# LOC_Os10g07229 (Alcohol dehydrogenase 2, putative, expressed), Oryza sativa

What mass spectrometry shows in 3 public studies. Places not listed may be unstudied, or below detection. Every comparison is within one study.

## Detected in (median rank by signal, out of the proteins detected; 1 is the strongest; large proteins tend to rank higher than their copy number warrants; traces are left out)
* leaf (Oryza sativa with Magnaporthe oryzae)  no. 740 of 2300 (1 study)
* leaf  no. 1500 of 4500 (2 studies, 820 to 2200)
* seedling  no. 2000 of 4200 (1 study)